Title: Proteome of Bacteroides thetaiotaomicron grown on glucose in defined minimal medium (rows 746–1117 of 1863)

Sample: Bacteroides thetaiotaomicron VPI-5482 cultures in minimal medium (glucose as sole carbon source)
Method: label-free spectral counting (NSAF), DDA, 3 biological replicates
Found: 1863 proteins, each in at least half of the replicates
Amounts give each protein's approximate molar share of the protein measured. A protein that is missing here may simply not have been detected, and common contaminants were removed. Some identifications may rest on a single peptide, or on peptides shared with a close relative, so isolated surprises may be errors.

rsmG, Ribosomal RNA small subunit methyltransferase G; 0.019%
BT_3999, Membrane-bound lytic murein transglycosylase D presursor; 0.019%
BT_0769, DUF2461 domain-containing protein; 0.019%, found in 2 of 3
BT_3919, Putative biopolymer transport protein; 0.018%
BT_4455, Oxidoreductase, putative glycolate oxidase; 0.018%, found in 2 of 3
BT_3559, Endonuclease/exonuclease/phosphatase family; 0.018%
BT_4557, Tetratricopeptide repeat protein; 0.018%
BT_2166, Two-component system sensor histidine kinase; 0.018%
AB5-1_Cage1_bin.90_01202; 0.018%
thiC, Phosphomethylpyrimidine synthase; 0.018%
cutC, PF03932 family protein CutC; 0.018%
glmS, Glutamine--fructose-6-phosphate aminotransferase [isomerizing]; 0.018%
BT_3630, Putative lipoprotein; 0.018%
BT_3342, DUF3108 domain-containing protein; 0.018%
BT_3821, Methylenetetrahydrofolate reductase (EC 1.5.1.20); 0.018%
BT_0831, ATP-dependent RNA helicase; 0.018%
BT_0236, Dipeptidyl-peptidase (EC 3.4.14.-); 0.018%
BT_1500, Ribonuclease G; 0.018%
BT_2093, Putative cytidylate kinase; 0.018%
atpG, ATP synthase gamma chain; 0.018%
BT_2075, Acyl-ACP thioesterase; 0.017%
BT_1296, V-type ATP synthase subunit I; 0.017%
BT_0602, UDP-N-acetyl-D-mannosaminuronic acid dehydrogenase; 0.017%
BT_3927, DUF1599 domain-containing protein; 0.017%
BT_0884, Outer membrane efflux protein oprM; 0.017%
BT_0871, Diacylglycerol kinase-like, catalytic region; 0.017%
BT_4563, Calcium-binding protein P; 0.017%
psd, Phosphatidylserine decarboxylase proenzyme; 0.017%
BT_0428, Phenylacetate-coenzyme A ligase (EC 6.2.1.30) (Phenylacetyl-CoA ligase); 0.017%
cysN, Sulfate adenylyltransferase subunit 1; 0.017%
hisB, Histidine biosynthesis bifunctional protein HisB; 0.017%
BT_0674, Carboxynorspermidine/carboxyspermidine decarboxylase (EC 4.1.1.96); 0.017%
BT_4693, Cation efflux system protein; 0.017%
BT_0736, Uncharacterized transporter BT_0736; 0.017%
BT_1171, Glyoxalase family-like protein; 0.017%
metAA, Homoserine O-acetyltransferase; 0.017%
rex, Redox-sensing transcriptional repressor Rex; 0.017%
BT_1676, dTTP/UTP pyrophosphatase; 0.017%
BT_3579, DNA topoisomerase (ATP-hydrolyzing) (EC 5.6.2.2); 0.017%
BT_0591, DUF3078 domain-containing protein; 0.017%
BT_0315, Vitellogenin II; 0.017%
BT_3184, L-aspartate oxidase (EC 1.4.3.16); 0.017%
trmB, tRNA (guanine-N(7)-)-methyltransferase; 0.017%
BT_3692, phosphate acetyltransferase (EC 2.3.1.8); 0.017%
BT_1351, Glucose-1-phosphate cytidylyltransferase; 0.017%
BT_2354, DUF262 domain-containing protein; 0.017%
BT_0502, TonB-dependent outer membrane receptor; 0.017%
BT_4390, B3_4 domain-containing protein; 0.017%
BT_0905, Tetratricopeptide repeat protein; 0.017%
BT_4677, PepSY_like domain-containing protein; 0.017%
BT_1149, Type II restriction enzyme HpaII; 0.016%
yidC, Membrane protein insertase YidC; 0.016%
BT_3386, ABC transporter, ATP-binding protein; 0.016%
BT_1033, 1,4-beta-mannosyl-N-acetylglucosamine phosphorylase; 0.016%
BT_3183, DUF4884 domain-containing protein; 0.016%, found in 2 of 3
BT_0542, tRNA/rRNA methyltransferase, SpoU-like protein; 0.016%
BT_2548, Leucine aminopeptidase; 0.016%
BT_4538, site-specific DNA-methyltransferase (adenine-specific) (EC 2.1.1.72); 0.016%
BT_1737, Putative secreted protein; 0.016%
aroA, 3-phosphoshikimate 1-carboxyvinyltransferase (EC 2.5.1.19) (5-enolpyruvylshikimate-3-phosphate synthase) (EPSP synthase) (EPSPS); 0.016%
BT_0531, Anthranilate synthase component II; 0.016%
BT_3032, N-acetyltransferase; 0.016%
BT_2126, DUF4358 domain-containing protein; 0.016%
BT_2083, Lipocalin-like domain-containing protein; 0.016%
BT_0163, Putative outer membrane protein; 0.016%
BT_1477, Fucose isomerase; 0.016%
BT_0381, Galactowaldenase (UDP-galactose 4-epimerase); 0.016%, found in 2 of 3
BT_2001, Zinc metalloprotease (EC 3.4.24.-); 0.016%
BT_1887, Putative RNA-binding protein rbpA; 0.016%
BT_4005, NigD-like protein; 0.016%
BT_1355, Chain-length determining protein; 0.016%
BT_2945, UDP-N-acetyl-D-mannosamine dehydrogenase; 0.016%
BT_1301, ATP synthase subunit E; 0.016%
murC, UDP-N-acetylmuramate--L-alanine ligase (EC 6.3.2.8) (UDP-N-acetylmuramoyl-L-alanine synthetase); 0.016%
BT_4131, Putative haloacid dehalogenase-like hydrolase; 0.015%
BT_1575, Putative dehydrogenase; 0.015%
BT_3249, Putative zinc ABC transporter, zinc-binding protein; 0.015%
BT_4458, pyridoxal kinase (EC 2.7.1.35); 0.015%
BT_0677, Thioredoxin (TRX); 0.015%, found in 2 of 3
aroQ, 3-dehydroquinate dehydratase (3-dehydroquinase) (EC 4.2.1.10) (Type II DHQase); 0.015%, found in 2 of 3
BT_2401, Threonine synthase (EC 4.2.3.1); 0.015%
BT_2521, RNA polymerase sigma-54; 0.015%
BT_2205, Protein with phospholipase A2, active site; 0.015%
BT_3294, Putative alpha-glucosidase; 0.015%
nuoC, NADH-quinone oxidoreductase subunit C/D; 0.015%
BT_2662, Alpha-galactosidase (EC 3.2.1.22) (Melibiase); 0.015%
rsmH, Ribosomal RNA small subunit methyltransferase H; 0.015%
BT_2811, Alkyl hydroperoxide reductase subunit F; 0.015%
BT_2134, Putative HD superfamily hydrolase; 0.015%, found in 2 of 3
BT_4360, DUF3013 family protein; 0.015%
BT_3256, serine O-acetyltransferase (EC 2.3.1.30); 0.015%
BT_3463, DUF4292 domain-containing protein; 0.015%
BT_1740, OMP_b-brl domain-containing protein; 0.015%
BT_3552, Peptide chain release factor RF-2; 0.015%
BT_3550, Putative long-chain-fatty-acid--CoA ligase; 0.015%
uxuA, Mannonate dehydratase; 0.015%
BT_4047, Alpha-2-macroglobulin-like protein; 0.015%
BT_1678, DUF2520 domain-containing protein; 0.015%
BT_0185, Stress responsive A/B barrel domain-like protein; 0.015%, found in 2 of 3
BT_2685, Transcriptional regulator; 0.015%
BT_0747, Putative phosphatidylinositol-4-phosphate 5-kinase; 0.015%
argH, Argininosuccinate lyase; 0.015%
BT_0911, Putative integration host factor IHF alpha subunit; 0.015%
speA, Biosynthetic arginine decarboxylase; 0.015%
BT_1433, Putative oxidoreductase; 0.015%
BT_1852, Cysteine synthase (EC 2.5.1.47); 0.014%
BT_3819, PSP1 C-terminal domain-containing protein; 0.014%
BT_2791, Uracil phosphoribosyltransferase; 0.014%
BT_2017, Glucose-1-phosphate thymidylyltransferase (EC 2.7.7.24); 0.014%
mnmE, tRNA modification GTPase MnmE; 0.014%
kduI2, 4-deoxy-L-threo-5-hexosulose-uronate ketol-isomerase 2; 0.014%
BT_1739, Excinuclease ABC subunit A; 0.014%
pfkA3, ATP-dependent 6-phosphofructokinase 3; 0.014%
thiG, Thiazole synthase; 0.014%
BT_1100, Alpha-glucan phosphorylase; 0.014%
BT_1494, Fer4_19 domain-containing protein; 0.014%
lowQ_bin.43_Cage2_BGKAALBD_00194; 0.014%
BT_2732, DUF3467 domain-containing protein; 0.014%
mutL, DNA mismatch repair protein MutL; 0.014%
BT_3303, ATP-dependent RNA helicase; 0.014%
BT_2573, Glutamate/gamma-aminobutyrate anti-porter; 0.014%
BT_4674, DUF4738 domain-containing protein; 0.014%
miaB, tRNA-2-methylthio-N(6)-dimethylallyladenosine synthase; 0.014%
BT_4303, Glycogen debranching enzyme-related protein (4-alpha-glucanotransferase); 0.014%
BT_3998, GTP pyrophosphokinase; 0.014%
BT_0199, Thioesterase superfamily like protein; 0.014%
BT_1084, DUF4923 domain-containing protein; 0.014%
BT_1561, DUF4783 domain-containing protein; 0.014%
BT_3904, Putative multidrug resistance protein; 0.014%
BT_0773, Alpha-amylase 3; 0.014%
BT_4184, Phosphoglycolate phosphatase; 0.014%
BT_0186, Thiol:disulfide interchange protein dsbD; 0.014%
BT_4475, P63C domain-containing protein; 0.014%
BT_3401, Toll-Interleukin receptor; 0.014%
uxaB, Altronate oxidoreductase; 0.013%
BT_1759, Levanase (2,6-beta-D-fructofuranosidase); 0.013%
BT_1015, Putative oxidoreductase; 0.013%
BT_0832, phosphoserine phosphatase (EC 3.1.3.3) (O-phosphoserine phosphohydrolase); 0.013%
obg, GTPase Obg; 0.013%
BT_3566, Glycoamylase-like domain-containing protein; 0.013%
nuoB, NADH-quinone oxidoreductase subunit B; 0.013%, found in 2 of 3
BT_2564, AhpC/TSA family protein; 0.013%
BT_1666, Hydrolase, haloacid dehalogenase-like hydrolase; 0.013%
BT_0680, Cation efflux system protein czcA; 0.013%
hisD, Histidinol dehydrogenase; 0.013%
BT_1376, Putative ATP-binding protein involved in cell division; 0.013%
BT_0106, Riboflavin biosynthesis protein RibD-like protein; 0.013%, found in 2 of 3
BT_0374, AAA-ATPase_like domain-containing protein; 0.013%
BT_2932, Transcriptional regulator; 0.013%
BT_0383, Putative UDP-N-acetylglucosamine 2-epimerase; 0.013%, found in 2 of 3
BT_0750, Probable two-component system response regulator; 0.013%
BT_3511, DUF3828 domain-containing protein; 0.013%
BT_2698, Transmembrane protein; 0.013%, found in 2 of 3
BT_2179, Putative DNA mismatch repair protein; 0.013%
BT_3761, GNAT family N-acetyltransferase; 0.013%, found in 2 of 3
BT_4260, Deoxycytidylate deaminase; 0.013%, found in 2 of 3
BT_4349, Periplasmic heavy metal sensor; 0.013%
fhs, Formate--tetrahydrofolate ligase; 0.013%
BT_4338, CRP family transcriptional regulator with cAMP-binding domain; 0.012%
era, GTPase Era; 0.012%
BT_4334, FtsK/SpoIIIE family protein; 0.012%
hflX, GTPase HflX (GTP-binding protein HflX); 0.012%
BT_3905, Putative alkaline protease aprF; 0.012%
BT_0700, GTP pyrophosphokinase; 0.012%
BT_2528, Putative Na+-dependent phosphate transporter; 0.012%
thiL, Thiamine-monophosphate kinase (TMP kinase) (Thiamine-phosphate kinase) (EC 2.7.4.16); 0.012%
BT_0421, Tetratricopeptide repeat (TPR) family protein; 0.012%
BT_0180, Methionine synthase (EC 2.1.1.13) (5-methyltetrahydrofolate--homocysteine methyltransferase); 0.012%
BT_4304, Glycoside transferase family 4; 0.012%
BT_4049, Putative ArgK protein with ATPase and kinase domains; 0.012%
nqrB, Na(+)-translocating NADH-quinone reductase subunit B; 0.012%
BT_3247, DUF2723 domain-containing protein; 0.012%
BT_4335, Outer membrane lipoprotein-sorting protein; 0.012%
BT_4537, DUF262 domain-containing protein; 0.012%
BT_2153, Putative Fe-S oxidoreductase; 0.012%
BT_1370, NAD dependent nucleotide-diphosphate-sugar epimerase; 0.012%
BT_0151, DUF2007 domain-containing protein; 0.012%
BT_0399, Tyrosine-protein kinase ptk involved in exopolysaccharide biosynthesis; 0.012%, found in 2 of 3
BT_2123, Glycerol-3-phosphate dehydrogenase (EC 1.1.1.94); 0.012%
BT_4339, Glutamine synthetase; 0.012%
BT_2127, Putative beta-phosphoglucomutase; 0.012%
BT_1695, Outer membrane efflux protein; 0.012%
trpF, N-(5'-phosphoribosyl)anthranilate isomerase (PRAI) (EC 5.3.1.24); 0.012%
BT_3033, DNA topoisomerase (ATP-hydrolyzing) (EC 5.6.2.2); 0.011%
BT_1574, Putative outer membrane protein; 0.011%
BT_3895, Iron-sulfur cluster carrier protein; 0.011%
BT_0599, UDP-glucose 6-dehydrogenase (EC 1.1.1.22); 0.011%, found in 2 of 3
BT_2103, Transcriptional regulator; 0.011%
surE, 5'-nucleotidase SurE; 0.011%
nadE, Glutamine-dependent NAD(+) synthetase (EC 6.3.5.1) (NAD(+) synthase [glutamine-hydrolyzing]); 0.011%
BT_1342, Putative UDP-glucuronic acid epimerase; 0.011%
BT_3769, DUF4890 domain-containing protein; 0.011%, found in 2 of 3
uxaC, Uronate isomerase; 0.011%
gcvP, Glycine dehydrogenase (decarboxylating); 0.011%
BT_1071, N-acetyltransferase domain-containing protein; 0.011%
coaD, Phosphopantetheine adenylyltransferase; 0.011%
BT_4698, DUF488 family protein; 0.011%
dacA, Diadenylate cyclase (DAC) (EC 2.7.7.85) (Cyclic-di-AMP synthase) (c-di-AMP synthase); 0.011%
BT_0489, Putative gluconate aldolase; 0.011%
BT_0586, Lipoprotein; 0.011%
BT_3839, ABC transporter ATP-binding protein; 0.011%
BT_3165, tRNA/rRNA methyltransferase; 0.011%
BT_4399, Lactonase family protein; 0.011%
BT_3186, Dihydrolipoyl dehydrogenase (EC 1.8.1.4); 0.011%
BT_0869, Lipocalin-like domain-containing protein; 0.011%, found in 2 of 3
BT_0164, Putative outer membrane protein, alpha-2-macroglobulin-like protein; 0.011%
BT_2228, Transposase; 0.011%
BT_3889, Subtilisin-like serine protease; 0.011%
cobB, NAD-dependent protein deacylase; 0.011%
BT_3783, Putative endonuclease/exonuclease/phosphatase family protein; 0.011%, found in 2 of 3
dnaX, DNA polymerase III subunit gamma/tau (EC 2.7.7.7); 0.011%
BT_4506, Putative acetyltransferase; 0.011%
tadA, tRNA-specific adenosine deaminase (EC 3.5.4.33); 0.011%
BT_1551, Peptidase M1A and M12B; 0.011%
BT_2743, Putative aminopeptidase; 0.011%
BT_0169, Putative endonuclease/exonuclease/phosphatase; 0.011%
BT_1407, Activator of (R)-2-hydroxyglutaryl-CoA dehydratase; 0.011%
BT_2058, Putative isoprenyl synthetase; 0.011%
BT_1219, Putative peroxidase family protein; 0.011%
BT_1614, Conserved domain protein; 0.011%
BT_1205, Putative ATPase, AAA family; 0.011%
pdxH, Pyridoxine/pyridoxamine 5'-phosphate oxidase; 0.011%
BT_2057, HEPN_AbiU2 domain-containing protein; 0.011%
BT_0459, Beta-hexosaminidase; 0.011%
BT_2480, Aminotransferase, class IV; 0.011%
BT_3625, DUF4857 domain-containing protein; 0.011%
uppS, Isoprenyl transferase; 0.011%
BT_1006, Putative nitroreductase; 0.011%, found in 2 of 3
BT_3874, DUF4488 domain-containing protein; 0.011%
murB, UDP-N-acetylenolpyruvoylglucosamine reductase; 0.011%
BT_1954, Putative surface layer protein; 0.011%
BT_1297, V-type ATP synthase subunit D; 0.011%
BT_4332, 3'-5' exonuclease-like protein; 0.011%
BT_1349, dTDP-4-dehydrorhamnose epimerase-like protein; 0.011%
BT_0555, Amidophosphoribosyltransferase; 0.011%
BT_0813, TonB; 0.011%
BT_1662, Putative molybdenum transport ATP-binding protein; 0.011%
BT_1077, Putative aspartate aminotransferase; 0.01%
BT_1634, Putative aminoglycoside phosphotransferase; 0.01%
BT_4305, Putative alpha-amylase; 0.01%
BT_0242, Putative polysaccharide deacetylase; 0.01%
BT_1346, Capsule biosynthesis protein capA; 0.01%
BT_1490, YncE family protein; 0.01%
thyA, Thymidylate synthase; 0.01%
BT_1878, Putative alpha-1,2-mannosidase; 0.01%
BT_1258, Putative acetyltransferase; 0.01%
BT_4262, Peptidyl-dipeptidase; 0.01%
BT_4215, Shikimate 5-dehydrogenase; 0.01%, found in 2 of 3
pdxB, Erythronate-4-phosphate dehydrogenase; 0.01%
BT_4516, DUF262 domain-containing protein; 0.01%
BT_3470, Putative dehydrogenase; 0.01%
BT_2834, Peptidyl-dipeptidase; 0.01%
coaBC, Coenzyme A biosynthesis bifunctional protein CoaBC; 0.01%
BT_0811, Putative tRNA/rRNA methyltransferase; 0.01%
BT_0641, Lipoprotein; 0.01%
BT_0083, HEPN_RiboL-PSP domain-containing protein; 0.01%
BT_3365, Glycoside transferase family 2; 0.01%
BT_1730, dTDP-4-dehydrorhamnose reductase (EC 1.1.1.133); 0.01%, found in 2 of 3
BT_1578, Putative metal dependent hydrolase; 0.01%, found in 2 of 3
BT_4695, Outer membrane efflux protein; 0.01%
BT_3224, Cytokinin riboside 5'-monophosphate phosphoribohydrolase (EC 3.2.2.n1); 0.01%
uvrB, UvrABC system protein B; 0.01%
BT_2251, Putative membrane fusion protein; 0.01%
BT_0886, Putative cation efflux pump; 0.01%
BT_1382, Putative protease; 0.01%
BT_4098, Trk system potassium uptake protein TrkA; 0.01%
BT_4737, Pyruvate formate-lyase-activating enzyme (EC 1.97.1.4); 0.01%
BT_2799, Putative PfkB family carbohydrate kinase; 0.01%
hisH, Imidazole glycerol phosphate synthase subunit HisH; 0.01%
BT_1677, Putative hydrolase; 0.01%
BT_1340, Putative lipopolysaccharide biosynthesis glycosyltransferase; 0.01%
BT_4320, Putative zinc protease; 0.0099%
BT_2167, Tetracycline resistance protein TetQ; 0.0099%
araA, L-arabinose isomerase; 0.0099%
BT_1403, 1-deoxy-D-xylulose-5-phosphate synthase (EC 2.2.1.7); 0.0099%
BT_3536, DUF2059 domain-containing protein; 0.0098%
BT_0167, DUF86 domain-containing protein; 0.0098%
BT_4703, Chloromuconate cycloisomerase; 0.0098%
BT_1320, Phosphate-specific transport system accessory protein PhoU; 0.0098%
BT_3078, 5-nitroimidazole antibiotic resistance protein; 0.0098%
sucD, Succinate--CoA ligase; 0.0098%
BT_4243, Glycosyl hydrolase family 109 protein 1; 0.0098%
BT_1358, Putative transcriptional regulator; 0.0097%
BT_4329, BFN domain-containing protein; 0.0097%
BT_3639, ThiF family protein, putative dinucleotide-utilizing enzyme involved in molybdopterin and thiamine biosynthesis; 0.0097%
BT_2089, DNA topoisomerase (EC 5.6.2.1) (Omega-protein) (Relaxing enzyme) (Swivelase) (Untwisting enzyme); 0.0096%
BT_1939, Putative outer membrane receptor; 0.0096%
BT_0400, Putative tyrosine-protein kinase in capsular polysaccharide biosynthesis region; 0.0096%, found in 2 of 3
BT_1091, Cation-transporting ATPase pacS; 0.0096%
BT_1851, TPR-repeat-containing protein; 0.0096%
BT_0239, Thiol:disulfide interchange protein; 0.0096%, found in 2 of 3
BT_2782, Long-chain-fatty-acid--CoA ligase; 0.0095%
BT_2543, Riboflavin biosynthesis protein; 0.0095%
BT_0579, Cys-tRNA(Pro)/Cys-tRNA(Cys) deacylase (EC 4.2.-.-); 0.0095%
ispD, 2-C-methyl-D-erythritol 4-phosphate cytidylyltransferase; 0.0095%
BT_1937, OMP_b-brl_3 domain-containing protein; 0.0095%
BT_2541, P-type Ca(2+) transporter (EC 7.2.2.10); 0.0095%
BT_1667, Antitoxin; 0.0095%
BT_0653, ThiS protein, involved in thiamine biosynthesis; 0.0094%, found in 2 of 3
BT_1412, Iron-sulfur flavoprotein; 0.0094%
BT_2154, Putative long-chain-fatty-acid--CoA ligase; 0.0094%
mutS2, Endonuclease MutS2 (EC 3.1.-.-); 0.0094%
BT_1820, Pyruvate dehydrogenase; 0.0094%
BT_2753, Putative transmembrane protein; 0.0094%
BT_0908, Putative conserved membrane exported protein; 0.0094%
BT_3975, 3-dehydroquinate synthase; 0.0093%
BT_3071, Thioesterase family-like protein; 0.0093%
BT_4318, ATP-binding protein; 0.0092%, found in 2 of 3
BT_2498, Putative outer membrane efflux protein; 0.0092%
BT_4487, Putative membrane-bound lytic murein transglycosylase; 0.0092%
BT_2389, Putative transport protein; 0.009%
BT_3072, Collagenase; 0.009%
BT_4376, Lipopolysaccharide-assembly; 0.009%
BT_4451, Putative MTA/SAH nucleosidase; 0.0089%, found in 2 of 3
BT_2435, MarR family transcriptional regulator; 0.0089%, found in 2 of 3
BT_1144, DUF3298 domain-containing protein; 0.0089%
BT_4347, RNA polymerase ECF-type sigma factor; 0.0089%
BT_3340, Beta-galactosidase (EC 3.2.1.23) (Lactase); 0.0088%
BT_2686, Putative cation efflux transporter; 0.0088%
BT_0154, Putative periplasmic protease; 0.0088%
tgt, Queuine tRNA-ribosyltransferase (EC 2.4.2.29) (Guanine insertion enzyme) (tRNA-guanine transglycosylase); 0.0088%
BT_3770, Transcriptional regulator; 0.0088%, found in 2 of 3
BT_1203, Putative UDP-N-acetylglucosamine 2-epimerase; 0.0088%
BT_1897, Putative lemA protein; 0.0087%
truB, tRNA pseudouridine synthase B; 0.0087%, found in 2 of 3
BT_0938, HNH_5 domain-containing protein; 0.0087%, found in 2 of 3
pncB, Nicotinate phosphoribosyltransferase (NAPRTase) (EC 6.3.4.21); 0.0087%
BT_1764, Aldose 1-epimerase family protein; 0.0086%
nth, Endonuclease III (EC 4.2.99.18) (DNA-(apurinic or apyrimidinic site) lyase); 0.0086%
BT_1016, Conserved protein with a conserved patatin-like phospholipase domain; 0.0086%
BT_3943, YrdC-like domain-containing protein; 0.0086%
BT_4221, Transmembrane protein; 0.0086%
BT_4128, Putative Sua5/yciO/yrdC family protein; 0.0086%
BT_3627, ABC transporter, ATP-binding protein; 0.0086%
xylA, Xylose isomerase; 0.0086%
BT_0498, Calycin-like beta-barrel domain-containing protein; 0.0085%
apt, Adenine phosphoribosyltransferase; 0.0085%
BT_0642, Pseudouridine synthase (EC 5.4.99.-); 0.0085%
BT_2944, Putative UDP-N-acetylglucosamine 2-epimerase; 0.0085%
BT_0571, Phenylacetate-coenzyme A ligase (EC 6.2.1.30) (Phenylacetyl-CoA ligase); 0.0084%
BT_1977, DUF3843 family protein; 0.0084%
BT_2056, Hydrolase, putative; 0.0084%
BT_2527, Uridine kinase (Uridine monophosphokinase); 0.0083%
BT_1087, Putative xylanase; 0.0083%
BT_3809, ABC transporter ATP-binding protein; 0.0083%
BT_1845, DNA alkylation repair protein; 0.0083%
BT_4666, Putative K+ uptake system protein; 0.0082%
BT_4240, APH domain-containing protein; 0.0082%
BT_2050, Putative lipoprotein; 0.0082%
BT_1240, Leucine-rich repeat domain-containing protein; 0.0081%
BT_0152, Acetyl esterase (Acetylxylosidase); 0.0081%
folE, GTP cyclohydrolase 1; 0.0081%
BT_0433, Putative xylose repressor; 0.0081%, found in 2 of 3
BT_3073, tRNA-dihydrouridine synthase (EC 1.3.1.-); 0.0081%
ispH, 4-hydroxy-3-methylbut-2-enyl diphosphate reductase; 0.0081%
BT_2695, FecR domain-containing protein; 0.0081%
BT_4048, DUF1573 domain-containing protein; 0.0081%
BT_4678, L-serine dehydratase (EC 4.3.1.17); 0.008%, found in 2 of 3
BT_4300, Transcription regulator, CRP family; 0.008%
BT_3400, Putative transmembrane protein; 0.008%, found in 2 of 3
BT_3732, SRPBCC family protein; 0.008%, found in 2 of 3
BT_1986, ribose-5-phosphate isomerase (EC 5.3.1.6); 0.008%
BT_1681, Putative carbonic anhydrase; 0.008%, found in 2 of 3
sucC, Succinate--CoA ligase [ADP-forming] subunit beta; 0.008%
engB, Probable GTP-binding protein EngB; 0.008%, found in 2 of 3
BT_3883, 2-hydroxyhepta-2,4-diene-1,7-dioate isomerase; 0.008%, found in 2 of 3
BT_1070, Predicted phosphoadenosine phosphosulfate reductase; 0.008%
BT_3926, Putative peptidase; 0.0079%
polA, DNA polymerase I (EC 2.7.7.7); 0.0079%
BT_1642, AAA-ATPase_like domain-containing protein; 0.0079%
BT_1059, UDP-glucuronate decarboxylase (EC 4.1.1.35); 0.0079%
BT_1834, Putative hydrogenase; 0.0079%